## nadE (NH(3)-dependent NAD(+) synthetase) in Pseudomonas putida [Q88DF6]

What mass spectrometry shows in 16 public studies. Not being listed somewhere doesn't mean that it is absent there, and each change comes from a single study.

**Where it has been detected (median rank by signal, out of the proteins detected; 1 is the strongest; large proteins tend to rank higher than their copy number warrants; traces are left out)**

cultured cells	#420 of 2000 (15 studies, middle half 290 to 470)

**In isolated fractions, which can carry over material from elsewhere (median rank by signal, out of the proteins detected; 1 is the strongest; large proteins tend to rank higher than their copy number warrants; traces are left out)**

cultured cells, membranes	#250 of 2400 (1 study)

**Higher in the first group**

engineered Pseudomonas putida KT2440 strain 2162 cells | gacA deletion vs parent strain | 2.1-fold (n=4)
cells of engineered Pseudomonas putida KT2440 strains | evolved strain LSM1 vs parental strain JE3692, both in high sugar mixture medium | 2.3-fold (n=4)

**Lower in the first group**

genome-reduced Pseudomonas putida KT2440 SEM1.4 cells grown on acetate minimal medium | gacA E197K and fabB L77P double mutant vs parental strain, both grown in 100 mM acetate | 1.7-fold (n=4)